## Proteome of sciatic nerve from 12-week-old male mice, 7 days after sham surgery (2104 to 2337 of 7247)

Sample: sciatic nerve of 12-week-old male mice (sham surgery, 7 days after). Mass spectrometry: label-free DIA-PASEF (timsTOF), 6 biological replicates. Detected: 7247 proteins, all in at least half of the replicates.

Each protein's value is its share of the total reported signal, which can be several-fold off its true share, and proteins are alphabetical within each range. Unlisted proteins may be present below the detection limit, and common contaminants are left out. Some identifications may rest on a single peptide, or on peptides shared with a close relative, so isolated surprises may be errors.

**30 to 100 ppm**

| symbol | name |
| --- | --- |
| Abcb1a/Abcb1b | ATP-dependent translocase ABCB1 |
| Abcf1 | ATP-binding cassette sub-family F member 1 |
| Abcf2 | ATP-binding cassette sub-family F member 2 |
| Adh1 | Alcohol dehydrogenase 1 |
| Adrm1 | Proteasomal ubiquitin receptor ADRM1 |
| Aldh3a1/Aldh3a2 | Aldehyde dehydrogenase, dimeric NADP-preferring |
| Alkbh3 | Alpha-ketoglutarate-dependent dioxygenase alkB homolog 3 |
| Ambp | Protein AMBP |
| Ampd2 | AMP deaminase 2 |
| Ankfy1 | Rabankyrin-5 |
| Ap1s2 | AP-1 complex subunit sigma-2 |
| Ap3s1 | AP-3 complex subunit sigma-1 |
| Arhgap39 | Rho GTPase-activating protein 39 |
| Arhgef1 | Rho guanine nucleotide exchange factor 1 |
| Arl2 | ADP-ribosylation factor-like protein 2 |
| Atg4b | Cysteine protease ATG4B |
| Atg7 | Ubiquitin-like modifier-activating enzyme ATG7 |
| Atp6v0a1 | V-type proton ATPase 116 kDa subunit a 1 |
| Baz1b | Tyrosine-protein kinase BAZ1B |
| Bdh1 | D-beta-hydroxybutyrate dehydrogenase, mitochondrial |
| Blk/Cdk20/Cilk1/… | Tyrosine-protein kinase Blk |
| Bub3 | Mitotic checkpoint protein BUB3 |
| C1s1/C1s2 | Complement C1s-1 subcomponent |
| Cad | Multifunctional protein CAD |
| Cadps | Calcium-dependent secretion activator 1 |
| Carhsp1 | Calcium-regulated heat stable protein 1 |
| Cars1 | Cysteine--tRNA ligase, cytoplasmic |
| Cask | Peripheral plasma membrane protein CASK |
| Casp8 | Caspase-8 |
| Cc2d1b | Coiled-coil and C2 domain-containing protein 1B |
| Cd109 | CD109 antigen |
| Cd55 | Complement decay-accelerating factor, GPI-anchored |
| Cdh2 | Cadherin-2 |
| Chp1 | Calcineurin B homologous protein 1 |
| Cldn1 | Claudin-1 |
| Cluh | Clustered mitochondria protein homolog |
| Cops7a | COP9 signalosome complex subunit 7a |
| Copz1 | Coatomer subunit zeta-1 |
| Copz2 | Coatomer subunit zeta-2 |
| Cpb2 | Carboxypeptidase B2 |
| Cplx1 | Complexin-1 |
| Cpn1 | Carboxypeptidase N catalytic chain |
| Cpped1 | Serine/threonine-protein phosphatase CPPED1 |
| Cpsf6 | Cleavage and polyadenylation specificity factor subunit 6 |
| Csad | Cysteine sulfinic acid decarboxylase |
| Dclk2 | Serine/threonine-protein kinase DCLK2 |
| Ddx19a | ATP-dependent RNA helicase DDX19A |
| Ddx46 | Probable ATP-dependent RNA helicase DDX46 |
| Dhx15 | ATP-dependent RNA helicase DHX15 |
| Dhx36 | ATP-dependent DNA/RNA helicase DHX36 |
| Dlg1 | Disks large homolog 1 |
| Dnajb1 | DnaJ homolog subfamily B member 1 |
| Dnajb11 | DnaJ homolog subfamily B member 11 |
| Dtd1 | D-aminoacyl-tRNA deacylase 1 |
| Echdc1 | Ethylmalonyl-CoA decarboxylase |
| Ehbp1 | EH domain-binding protein 1 |
| Emd | Emerin |
| Enoph1 | Enolase-phosphatase E1 |
| Erap1 | Endoplasmic reticulum aminopeptidase 1 |
| Esyt2 | Extended synaptotagmin-2 |
| Exoc4 | Exocyst complex component 4 |
| Fam114a1 | Protein Noxp20 |
| Fam162a | Protein FAM162A |
| Fcn1 | Ficolin-1 |
| Fis1 | Mitochondrial fission 1 protein |
| Fkbp11 | Peptidyl-prolyl cis-trans isomerase FKBP11 |
| Fkbp5 | Peptidyl-prolyl cis-trans isomerase FKBP5 |
| Fkbp8 | Peptidyl-prolyl cis-trans isomerase FKBP8 |
| Flii | Protein flightless-1 homolog |
| Fmnl1/Fmnl2 | Formin-like protein 1 |
| Gak | Cyclin-G-associated kinase |
| Gap43 | Neuromodulin |
| Gbe1 | 1,4-alpha-glucan-branching enzyme |
| Gdap1l1 | Ganglioside-induced differentiation-associated protein 1-like 1 |
| Gfpt1 | Glutamine--fructose-6-phosphate aminotransferase [isomerizing] 1 |
| Gfpt2 | Glutamine--fructose-6-phosphate aminotransferase [isomerizing] 2 |
| Gmds | GDP-mannose 4,6 dehydratase |
| Gnl1 | Guanine nucleotide-binding protein-like 1 |
| Gorasp2 | Golgi reassembly-stacking protein 2 |
| Gphn | Gephyrin |
| Gpt | Alanine aminotransferase 1 |
| Gpx8 | Probable glutathione peroxidase 8 |
| Grhpr | Glyoxylate reductase/hydroxypyruvate reductase |
| Gskip | GSK3B-interacting protein |
| Gss | Glutathione synthetase |
| Gstk1 | Glutathione S-transferase kappa 1 |
| Gusb | Beta-glucuronidase |
| Hebp1 | Heme-binding protein 1 |
| Hook3 | Protein Hook homolog 3 |
| Hsd17b7 | 3-keto-steroid reductase/17-beta-hydroxysteroid dehydrogenase 7 |
| Igbp1 | Immunoglobulin-binding protein 1 |
| Il6st | Interleukin-6 receptor subunit beta |
| Ilf2 | Interleukin enhancer-binding factor 2 |
| Itgam | Integrin alpha-M |
| Itm2b | Integral membrane protein 2B |
| Kank4 | KN motif and ankyrin repeat domain-containing protein 4 |
| Kif14/Stard9 | Kinesin-like protein KIF14 |
| Kifap3 | Kinesin-associated protein 3 |
| Lamtor1 | Ragulator complex protein LAMTOR1 |
| Lars1 | Leucine--tRNA ligase, cytoplasmic |
| Lars2 | Probable leucine--tRNA ligase, mitochondrial |
| Letm1 | Mitochondrial proton/calcium exchanger protein |
| Lipa | Lysosomal acid lipase/cholesteryl ester hydrolase |
| Lipe | Hormone-sensitive lipase |
| Lrpprc | Leucine-rich PPR motif-containing protein, mitochondrial |
| Lrrc57 | Leucine-rich repeat-containing protein 57 |
| Lrsam1 | E3 ubiquitin-protein ligase LRSAM1 |
| Man1a1 | Mannosyl-oligosaccharide 1,2-alpha-mannosidase IA |
| Map1s | Microtubule-associated protein 1S |
| Map4k4 | Mitogen-activated protein kinase kinase kinase kinase 4 |
| Mark1/Mark2/Mark3/… | Serine/threonine-protein kinase MARK1 |
| Mccc2 | Methylcrotonoyl-CoA carboxylase beta chain, mitochondrial |
| Mmp2 | 72 kDa type IV collagenase |
| Mob2 | MOB kinase activator 2 |
| Mob4 | MOB-like protein phocein |
| Mogs | Mannosyl-oligosaccharide glucosidase |
| Mtmr2 | Phosphatidylinositol-3,5-bisphosphate 3-phosphatase MTMR2 |
| Mtnd4 | NADH-ubiquinone oxidoreductase chain 4 |
| Mybbp1a | Myb-binding protein 1A |
| Myh3/Myh4 | Myosin-3 |
| Mylk | Myosin light chain kinase, smooth muscle |
| Myo9b | Unconventional myosin-IXb |
| Nagk | N-acetyl-D-glucosamine kinase |
| Naprt | Nicotinate phosphoribosyltransferase |
| Ndufa2 | NADH dehydrogenase [ubiquinone] 1 alpha subcomplex subunit 2 |
| Ndufa5 | NADH dehydrogenase [ubiquinone] 1 alpha subcomplex subunit 5 |
| Ndufa7 | NADH dehydrogenase [ubiquinone] 1 alpha subcomplex subunit 7 |
| Ndufc2 | NADH dehydrogenase [ubiquinone] 1 subunit C2 |
| Necap2 | Adaptin ear-binding coat-associated protein 2 |
| Nenf | Neudesin |
| Nfasc | Neurofascin |
| Nherf2 | Na(+)/H(+) exchange regulatory cofactor NHE-RF2 |
| Nme3 | Nucleoside diphosphate kinase 3 |
| Nmt1 | Glycylpeptide N-tetradecanoyltransferase 1 |
| Nt5e | 5'-nucleotidase |
| Nudcd2 | NudC domain-containing protein 2 |
| Osbp | Oxysterol-binding protein 1 |
| P4ha2 | Prolyl 4-hydroxylase subunit alpha-2 |
| Pafah1b3 | Platelet-activating factor acetylhydrolase IB subunit alpha1 |
| Pcna | Proliferating cell nuclear antigen |
| Pecam1 | Platelet endothelial cell adhesion molecule |
| Pfdn2 | Prefoldin subunit 2 |
| Pfkfb4 | 6-phosphofructo-2-kinase/fructose-2,6-bisphosphatase 4 |
| Pip4k2c | Phosphatidylinositol 5-phosphate 4-kinase type-2 gamma |
| Pitpnb | Phosphatidylinositol transfer protein beta isoform |
| Plaa | Phospholipase A-2-activating protein |
| Plac8 | Placenta-specific gene 8 protein |
| Plcd1 | 1-phosphatidylinositol 4,5-bisphosphate phosphodiesterase delta-1 |
| Plod1 | Procollagen-lysine,2-oxoglutarate 5-dioxygenase 1 |
| Plod3 | Multifunctional procollagen lysine hydroxylase and glycosyltransferase LH3 |
| Pml | Protein PML |
| Pmm1 | Phosphomannomutase 1 |
| Ppm1b | Protein phosphatase 1B |
| Ppp1r12a/Ppp1r12b | Protein phosphatase 1 regulatory subunit 12A |
| Ppp6c | Serine/threonine-protein phosphatase 6 catalytic subunit |
| Prkar2b | cAMP-dependent protein kinase type II-beta regulatory subunit |
| Prkg1 | cGMP-dependent protein kinase 1 |
| Psmb9 |  |
| Pter | N-acetyltaurine hydrolase |
| Ptgr3 | Prostaglandin reductase-3 |
| Ptprc | Receptor-type tyrosine-protein phosphatase C |
| Puf60 | Poly(U)-binding-splicing factor PUF60 |
| Pxdn | Peroxidasin homolog |
| Qars1 | Glutamine--tRNA ligase |
| Rab32 | Ras-related protein Rab-32 |
| Rbm39 | RNA-binding protein 39 |
| Rcn2 | Reticulocalbin-2 |
| Rgs10 | Regulator of G-protein signaling 10 |
| Rock1/Rock2 | Rho-associated protein kinase 1 |
| Rras2 | Ras-related protein R-Ras2 |
| Sae1 | SUMO-activating enzyme subunit 1 |
| Sar1b | Small COPII coat GTPase SAR1B |
| Scrn2 | Secernin-2 |
| Sec23ip | SEC23-interacting protein |
| Sec61g | Protein transport protein Sec61 subunit gamma |
| Sec62 | Translocation protein SEC62 |
| Septin5 | Septin-5 |
| Sf3b1 | Splicing factor 3B subunit 1 |
| Sh3pxd2b | SH3 and PX domain-containing protein 2B |
| Slc39a7 | Zinc transporter SLC39A7 |
| Snap91 | Clathrin coat assembly protein AP180 |
| Snrnp200 | U5 small nuclear ribonucleoprotein 200 kDa helicase |
| Snrpa | U1 small nuclear ribonucleoprotein A |
| Snrpb/Snrpn | Small nuclear ribonucleoprotein-associated protein B |
| Snx27 | Sorting nexin-27 |
| Spast | Spastin |
| Spcs3 | Signal peptidase complex subunit 3 |
| Srl | Sarcalumenin |
| Srp14 | Signal recognition particle 14 kDa protein |
| Srsf5 | Serine/arginine-rich splicing factor 5 |
| Steap4 | Metalloreductase STEAP4 |
| Stk3/Stk4 | Serine/threonine-protein kinase 3 |
| Stt3b | Dolichyl-diphosphooligosaccharide--protein glycosyltransferase subunit STT3B |
| Stx4 | Syntaxin-4 |
| Stxbp3 | Syntaxin-binding protein 3 |
| Sun2 | SUN domain-containing protein 2 |
| Syp | Synaptophysin |
| Tacc1 | Transforming acidic coiled-coil-containing protein 1 |
| Taok3 | Serine/threonine-protein kinase TAO3 |
| Thbd | Thrombomodulin |
| Thbs1 | Thrombospondin-1 |
| Thbs2 | Thrombospondin-2 |
| Tigar | Fructose-2,6-bisphosphatase TIGAR |
| Tmem30a | Cell cycle control protein 50A |
| Tmem65 | Transmembrane protein 65 |
| Tnks1bp1 | 182 kDa tankyrase-1-binding protein |
| Tollip | Toll-interacting protein |
| Top1 | DNA topoisomerase 1 |
| Tppp2/Tppp3 | Tubulin polymerization-promoting protein family member 2 |
| Tpr | Nucleoprotein TPR |
| Trappc3 | Trafficking protein particle complex subunit 3 |
| Tsg101 | Tumor susceptibility gene 101 protein |
| Tspan15 | Tetraspanin-15 |
| Tst | Thiosulfate sulfurtransferase |
| Ttll12 | Tubulin--tyrosine ligase-like protein 12 |
| Twf2 | Twinfilin-2 |
| Ube2d1 | Ubiquitin-conjugating enzyme E2 D1 |
| Ubfd1 | Ubiquitin domain-containing protein UBFD1 |
| Ubl5 | Ubiquitin-like protein 5 |
| Ubqln1/Ubqln2 | Ubiquilin-1 |
| Ubr4 | E3 ubiquitin-protein ligase UBR4 |
| Ugt1a7 | UDP-glucuronosyltransferase 1A7 |
| Umps | Uridine 5'-monophosphate synthase |
| Uqcrb | Cytochrome b-c1 complex subunit 7 |
| Uqcrh | Cytochrome b-c1 complex subunit 6, mitochondrial |
| Vps37a | Vacuolar protein sorting-associated protein 37A |
| Vps50 | Syndetin |
| Vps51 | Vacuolar protein sorting-associated protein 51 homolog |
| Vwa8 | von Willebrand factor A domain-containing protein 8 |
| Wdfy1 | WD repeat and FYVE domain-containing protein 1 |
| Xpnpep2 | Xaa-Pro aminopeptidase 2 |
| Yes1 | Tyrosine-protein kinase Yes |
| Zmpste24 | CAAX prenyl protease 1 homolog |
| Znf830 | Zinc finger protein 830 |